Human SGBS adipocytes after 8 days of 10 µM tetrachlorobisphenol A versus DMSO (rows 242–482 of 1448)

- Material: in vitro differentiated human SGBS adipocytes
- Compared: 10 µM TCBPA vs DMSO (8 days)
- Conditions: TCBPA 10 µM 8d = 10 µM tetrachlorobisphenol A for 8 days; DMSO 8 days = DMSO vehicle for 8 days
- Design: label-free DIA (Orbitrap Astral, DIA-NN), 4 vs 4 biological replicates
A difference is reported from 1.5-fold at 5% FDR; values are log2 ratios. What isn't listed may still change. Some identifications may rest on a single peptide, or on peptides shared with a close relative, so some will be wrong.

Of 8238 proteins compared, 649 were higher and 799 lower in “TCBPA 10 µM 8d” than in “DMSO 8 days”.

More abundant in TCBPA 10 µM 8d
gene_name,protein,log2_ratio,consistent_replicates
AIFM2,Ferroptosis suppressor protein 1,+1.3,4/4
NIPSNAP3B,Protein NipSnap homolog 3B,+1.3,4/4
RAB3IP,Rab-3A-interacting protein,+1.3,4/4
DDX60L,Probable ATP-dependent RNA helicase DDX60-like,+1.3,4/4
H1-10,Histone H1.10,+1.3,4/4
ADAMTS15,A disintegrin and metalloproteinase with thrombospondin motifs 15,+1.3,4/4
TMEM127,Transmembrane protein 127,+1.3,4/4
FLRT2,Leucine-rich repeat transmembrane protein FLRT2,+1.3,4/4
PTER,N-acetyltaurine hydrolase,+1.3,4/4
SEC23B,Protein transport protein Sec23B,+1.3,4/4
ARHGEF2,Rho guanine nucleotide exchange factor 2,+1.3,4/4
CTH,Cystathionine gamma-lyase,+1.3,4/4
LTBP1,Latent-transforming growth factor beta-binding protein 1,+1.3,4/4
SH2D4A,SH2 domain-containing protein 4A,+1.3,4/4
SERPINI1,Neuroserpin,+1.3,4/4
PSAT1,Phosphoserine aminotransferase,+1.3,4/4
ANGPTL1,Angiopoietin-related protein 1,+1.2,4/4
ACE,Angiotensin-converting enzyme,+1.2,4/4
RDH5,Retinol dehydrogenase 5,+1.2,4/4
TNFRSF10B,Tumor necrosis factor receptor superfamily member 10B,+1.2,4/4
SRPX2,Sushi repeat-containing protein SRPX2,+1.2,4/4
NAMPT,Nicotinamide phosphoribosyltransferase,+1.2,4/4
PSIP1,PC4 and SFRS1-interacting protein,+1.2,4/4
TUBE1,Tubulin epsilon chain,+1.2,4/4
RAB27A,Ras-related protein Rab-27A,+1.2,4/4
GK,Glycerol kinase,+1.2,4/4
CNNM4,Metal transporter CNNM4,+1.2,4/4
COX18,"Cytochrome c oxidase assembly protein COX18, mitochondrial",+1.2,4/4
GPCPD1,Glycerophosphocholine phosphodiesterase GPCPD1,+1.2,4/4
NUCB2,Nucleobindin-2,+1.2,4/4
RAB33A,Ras-related protein Rab-33A,+1.2,4/4
ST3GAL1,"CMP-N-acetylneuraminate-beta-galactosamide-alpha-2,3-sialyltransferase 1",+1.2,4/4
CLDN11,Claudin-11,+1.2,4/4
LOX,Protein-lysine 6-oxidase,+1.2,4/4
RAB20,Ras-related protein Rab-20,+1.2,4/4
TULP3,Tubby-related protein 3,+1.2,4/4
TMEM17,Transmembrane protein 17,+1.2,4/4
PTPRF,Receptor-type tyrosine-protein phosphatase F,+1.2,4/4
CPEB4,Cytoplasmic polyadenylation element-binding protein 4,+1.2,4/4
PLEKHB2,Pleckstrin homology domain-containing family B member 2,+1.2,4/4
LRRC32,Transforming growth factor beta activator LRRC32,+1.2,4/4
TMEM47,Transmembrane protein 47,+1.2,4/4
NRP1,Neuropilin-1,+1.2,4/4
MAFF,Transcription factor MafF,+1.2,4/4
MEN1,Menin,+1.2,4/4
THBS1,Thrombospondin-1,+1.2,4/4
DUSP6,Dual specificity protein phosphatase 6,+1.2,4/4
BBC3,"Bcl-2-binding component 3, isoforms 1/2",+1.2,4/4
GFPT1,Glutamine--fructose-6-phosphate aminotransferase [isomerizing] 1,+1.2,4/4
IFIT2,Interferon-induced protein with tetratricopeptide repeats 2,+1.2,4/4
KHDRBS3,"KH domain-containing, RNA-binding, signal transduction-associated protein 3",+1.1,4/4
UBE2L6,Ubiquitin/ISG15-conjugating enzyme E2 L6,+1.1,4/4
GALNT7,N-acetylgalactosaminyltransferase 7,+1.1,4/4
WNT5B,Protein Wnt-5b,+1.1,4/4
SULF1,Extracellular sulfatase Sulf-1,+1.1,4/4
DDIT4,DNA damage-inducible transcript 4 protein,+1.1,4/4
KRTCAP2,Dolichyl-diphosphooligosaccharide--protein glycosyltransferase subunit KCP2,+1.1,4/4
LCP1,Plastin-2,+1.1,4/4
IGFBP4,Insulin-like growth factor-binding protein 4,+1.1,4/4
TMEM254,Transmembrane protein 254,+1.1,4/4
NHSL1,NHS-like protein 1,+1.1,4/4
RIT1,GTP-binding protein Rit1,+1.1,4/4
DCAF13,DDB1- and CUL4-associated factor 13,+1.1,4/4
MOSPD1,Motile sperm domain-containing protein 1,+1.1,3/3
BET1,BET1 homolog,+1.1,4/4
EDEM1,ER degradation-enhancing alpha-mannosidase-like protein 1,+1.1,4/4
SLC26A11,Sodium-independent sulfate anion transporter,+1.1,4/4
PARP12,Protein mono-ADP-ribosyltransferase PARP12,+1.1,4/4
NXPH4,Neurexophilin-4,+1.1,4/4
ECM1,Extracellular matrix protein 1,+1.1,4/4
NCEH1,Neutral cholesterol ester hydrolase 1,+1.1,4/4
TCEA1,Transcription elongation factor A protein 1,+1.1,4/4
CRELD1,Protein disulfide isomerase CRELD1,+1.1,4/4
HMGA1,High mobility group protein HMG-I/HMG-Y,+1.1,4/4
PPP1R3D,Protein phosphatase 1 regulatory subunit 3D,+1.1,4/4
YRDC,Threonylcarbamoyl-AMP synthase,+1.1,4/4
TMEM267,Transmembrane protein 267,+1.1,4/4
TNFAIP3,Tumor necrosis factor alpha-induced protein 3,+1.1,4/4
GULP1,PTB domain-containing engulfment adapter protein 1,+1.1,4/4
MTHFD1L,"Monofunctional C1-tetrahydrofolate synthase, mitochondrial",+1.1,4/4
RAB3IL1,Guanine nucleotide exchange factor for Rab-3A,+1.1,4/4
RAB32,Ras-related protein Rab-32,+1.1,4/4
LMTK2,Serine/threonine-protein kinase LMTK2,+1.1,4/4
GK2,Glycerol kinase 2,+1.1,2/2
SEMA7A,Semaphorin-7A,+1.1,4/4
TMEM167B,Protein kish-B,+1.1,4/4
JUND,Transcription factor JunD,+1.1,4/4
CEBPZOS,Protein CEBPZOS,+1.1,4/4
ASNS,Asparagine synthetase [glutamine-hydrolyzing],+1.0,4/4
ATP6V0A2,V-type proton ATPase 116 kDa subunit a 2,+1.0,4/4
ANKRD16,Ankyrin repeat domain-containing protein 16,+1.0,4/4
FAM193B,Protein FAM193B,+1.0,4/4
MIA2,Melanoma inhibitory activity protein 2,+1.0,4/4
WIPI1,WD repeat domain phosphoinositide-interacting protein 1,+1.0,4/4
SPATS2L,SPATS2-like protein,+1.0,4/4
MTSS1,Protein MTSS 1,+1.0,4/4
ATP10A,Phospholipid-transporting ATPase VA,+1.0,4/4
SOD2,"Superoxide dismutase [Mn], mitochondrial",+1.0,4/4
ZFPL1,Zinc finger protein-like 1,+1.0,4/4
CISD2,CDGSH iron-sulfur domain-containing protein 2,+1.0,4/4
IFI35,Interferon-induced 35 kDa protein,+1.0,4/4
TMEM268,Transmembrane protein 268,+1.0,4/4
OSTC,Oligosaccharyltransferase complex subunit OSTC,+1.0,4/4
TFPI2,Tissue factor pathway inhibitor 2,+1.0,4/4
MFSD14B,Hippocampus abundant transcript-like protein 1,+1.0,4/4
NSMAF,Protein FAN,+1.0,4/4
NES,Nestin,+1.0,4/4
SLC33A1,Acetyl-coenzyme A transporter 1,+1.0,4/4
PSMB9,Proteasome subunit beta type-9,+1.0,4/4
TIRAP,Toll/interleukin-1 receptor domain-containing adapter protein,+1.0,4/4
CENPV,Centromere protein V,+1.0,4/4
PHGDH,D-3-phosphoglycerate dehydrogenase,+1.0,4/4
CHST3,Carbohydrate sulfotransferase 3,+1.0,4/4
SEC24D,Protein transport protein Sec24D,+1.0,4/4
AEBP1,Adipocyte enhancer-binding protein 1,+1.0,4/4
BCL2,Apoptosis regulator Bcl-2,+1.0,4/4
EPHA2,Ephrin type-A receptor 2,+1.0,4/4
GALNT5,Polypeptide N-acetylgalactosaminyltransferase 5,+1.0,4/4
DNM1,Dynamin-1,+1.0,4/4
RCAN1,Calcipressin-1,+1.0,4/4
CYP4F12,Cytochrome P450 4F12,+1.0,4/4

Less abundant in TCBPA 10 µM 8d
gene,description,log2_ratio,consistent_replicates
COL11A1,Collagen alpha-1(XI) chain,-1.5,4/4
PLD3,5'-3' exonuclease PLD3,-1.5,4/4
PCBP4,Poly(rC)-binding protein 4,-1.5,2/2
HIGD1A,"HIG1 domain family member 1A, mitochondrial",-1.5,3/3
P2RY12,P2Y purinoceptor 12,-1.5,4/4
LPIN1,Phosphatidate phosphatase LPIN1,-1.5,4/4
PLCD4,"1-phosphatidylinositol 4,5-bisphosphate phosphodiesterase delta-4",-1.5,4/4
CA4,Carbonic anhydrase 4,-1.5,2/2
TWF2,Twinfilin-2,-1.5,4/4
CLUHP3,Putative protein CLUHP3,-1.5,2/2
TRMT10C,tRNA methyltransferase 10 homolog C,-1.5,4/4
SYNC,Syncoilin,-1.5,4/4
RNF125,E3 ubiquitin-protein ligase RNF125,-1.5,2/2
RELL1,RELT-like protein 1,-1.5,4/4
P4HA1,Prolyl 4-hydroxylase subunit alpha-1,-1.5,4/4
TCN2,Transcobalamin-2,-1.5,4/4
KIF26B,Kinesin-like protein KIF26B,-1.5,4/4
DPT,Dermatopontin,-1.5,2/2
NRCAM,Neuronal cell adhesion molecule,-1.4,4/4
ECM2,Extracellular matrix protein 2,-1.4,2/2
HSPG2,Basement membrane-specific heparan sulfate proteoglycan core protein,-1.4,4/4
QPRT,Nicotinate-nucleotide pyrophosphorylase [carboxylating],-1.4,4/4
PHKA1,"Phosphorylase b kinase regulatory subunit alpha, skeletal muscle isoform",-1.4,4/4
CPM,Carboxypeptidase M,-1.4,4/4
MBOAT7,Membrane-bound acylglycerophosphatidylinositol O-acyltransferase MBOAT7,-1.4,4/4
CLU,Clusterin,-1.4,4/4
ACLY,ATP-citrate synthase,-1.4,4/4
MFAP3,Microfibril-associated glycoprotein 3,-1.4,4/4
PLPP7,Inactive phospholipid phosphatase 7,-1.4,3/3
NPR3,Atrial natriuretic peptide receptor 3,-1.4,4/4
ARRB1,Beta-arrestin-1,-1.4,4/4
FURIN,Furin,-1.4,4/4
ADAMTS2,A disintegrin and metalloproteinase with thrombospondin motifs 2,-1.4,4/4
PDSS2,All trans-polyprenyl-diphosphate synthase PDSS2,-1.4,4/4
ENTREP3,Protein ENTREP3,-1.4,3/3
COLEC12,Collectin-12,-1.4,3/3
LIPA,Lysosomal acid lipase/cholesteryl ester hydrolase,-1.4,4/4
MCM6,DNA replication licensing factor MCM6,-1.4,3/3
SLC2A4,"Solute carrier family 2, facilitated glucose transporter member 4",-1.4,4/4
MDFIC,MyoD family inhibitor domain-containing protein,-1.4,4/4
ABCA1,Phospholipid-transporting ATPase ABCA1,-1.4,4/4
KIAA0408,Uncharacterized protein KIAA0408,-1.4,4/4
PRRG1,Transmembrane gamma-carboxyglutamic acid protein 1,-1.4,3/3
COL4A2,Collagen alpha-2(IV) chain,-1.4,4/4
COL4A1,Collagen alpha-1(IV) chain,-1.4,4/4
PNPLA3,1-acylglycerol-3-phosphate O-acyltransferase PNPLA3,-1.3,2/2
TUBA1A,Tubulin alpha-1A chain,-1.3,4/4
FGD4,"FYVE, RhoGEF and PH domain-containing protein 4",-1.3,4/4
ELMOD3,ELMO domain-containing protein 3,-1.3,4/4
RNF150,RING finger protein 150,-1.3,3/3
HAVCR2,Hepatitis A virus cellular receptor 2,-1.3,4/4
MXRA8,Matrix remodeling-associated protein 8,-1.3,4/4
SREBF1,Sterol regulatory element-binding protein 1,-1.3,4/4
PEX26,Peroxisome assembly protein 26,-1.3,4/4
TMEM187,Transmembrane protein 187,-1.3,4/4
ARID4B,AT-rich interactive domain-containing protein 4B,-1.3,3/3
AMBRA1,Activating molecule in BECN1-regulated autophagy protein 1,-1.3,4/4
PRUNE2,Protein prune homolog 2,-1.3,4/4
C2orf42,Uncharacterized protein C2orf42,-1.3,2/2
TM2D2,TM2 domain-containing protein 2,-1.3,3/3
ATG2A,Autophagy-related protein 2 homolog A,-1.3,4/4
MAPT,Microtubule-associated protein tau,-1.3,4/4
SARDH,"Sarcosine dehydrogenase, mitochondrial",-1.3,4/4
GFAP,Glial fibrillary acidic protein,-1.3,4/4
FASN,Fatty acid synthase,-1.3,4/4
MCM2,DNA replication licensing factor MCM2,-1.3,4/4
KIAA1217,Sickle tail protein homolog,-1.3,4/4
ENC1,Ectoderm-neural cortex protein 1,-1.3,2/2
APBB1IP,Amyloid beta A4 precursor protein-binding family B member 1-interacting protein,-1.3,4/4
PTK2B,Protein-tyrosine kinase 2-beta,-1.3,4/4
FLVCR1,Choline/ethanolamine transporter FLVCR1,-1.3,4/4
STEAP1,STEAP1 protein,-1.3,3/3
AOX1,Aldehyde oxidase,-1.3,4/4
TMEM53,Transmembrane protein 53,-1.3,4/4
CLDN15,Claudin-15,-1.3,3/3
ADCY9,Adenylate cyclase type 9,-1.3,4/4
KANK2,KN motif and ankyrin repeat domain-containing protein 2,-1.3,4/4
ARHGEF37,Rho guanine nucleotide exchange factor 37,-1.3,4/4
ABLIM2,Actin-binding LIM protein 2,-1.2,4/4
CORO6,Coronin-6,-1.2,2/2
FGFR1,Fibroblast growth factor receptor 1,-1.2,4/4
FRMD8,FERM domain-containing protein 8,-1.2,4/4
AOC2,Amine oxidase [copper-containing] 2,-1.2,4/4
SORT1,Sortilin,-1.2,4/4
NDUFA1,NADH dehydrogenase [ubiquinone] 1 alpha subcomplex subunit 1,-1.2,3/3
CCDC92,Coiled-coil domain-containing protein 92,-1.2,4/4
TLE5,TLE family member 5,-1.2,4/4
TXNIP,Thioredoxin-interacting protein,-1.2,4/4
TMEM63B,Mechanosensitive cation channel TMEM63B,-1.2,4/4
SLC5A3,Sodium/myo-inositol cotransporter,-1.2,4/4
TMEM161A,Transmembrane protein 161A,-1.2,4/4
YJU2,Splicing factor YJU2,-1.2,4/4
SELPLG,P-selectin glycoprotein ligand 1,-1.2,2/2
NPR1,Atrial natriuretic peptide receptor 1,-1.2,4/4
SLC38A10,Solute carrier family 38 member 10,-1.2,4/4
PFKFB1,"6-phosphofructo-2-kinase/fructose-2,6-bisphosphatase 1",-1.2,4/4
SF3B4,Splicing factor 3B subunit 4,-1.2,4/4
GBP2,Guanylate-binding protein 2,-1.2,4/4
COL5A3,Collagen alpha-3(V) chain,-1.2,4/4
ALDH1L1,Cytosolic 10-formyltetrahydrofolate dehydrogenase,-1.2,4/4
POMT2,Protein O-mannosyl-transferase 2,-1.2,3/3
ISLR,Immunoglobulin superfamily containing leucine-rich repeat protein,-1.2,4/4
HEPACAM,Hepatic and glial cell adhesion molecule,-1.2,4/4
METTL17,"Ribosome assembly protein METTL17, mitochondrial",-1.2,4/4
PPP1R14A,Protein phosphatase 1 regulatory subunit 14A,-1.2,4/4
SESN3,Sestrin-3,-1.2,4/4
FMO5,Flavin-containing monooxygenase 5,-1.2,2/2
ELN,Elastin,-1.2,4/4
TTPAL,Alpha-tocopherol transfer protein-like,-1.2,4/4
CIDEC,Lipid transferase CIDEC,-1.2,4/4
TMEM175,Endosomal/lysosomal proton channel TMEM175,-1.2,4/4
PIGX,"GPI alpha-1,4-mannosyltransferase I, stabilizing subunit",-1.1,4/4
PLEKHH3,Pleckstrin homology domain-containing family H member 3,-1.1,4/4
KIF21A,Kinesin-like protein KIF21A,-1.1,4/4
SMPDL3A,Cyclic GMP-AMP phosphodiesterase SMPDL3A,-1.1,4/4
PIGN,GPI ethanolamine phosphate transferase 1,-1.1,4/4
FAM171A2,Protein FAM171A2,-1.1,4/4
ACSL5,Long-chain-fatty-acid--CoA ligase 5,-1.1,4/4
NIPA1,Magnesium transporter NIPA1,-1.1,4/4
KLF13,Krueppel-like factor 13,-1.1,4/4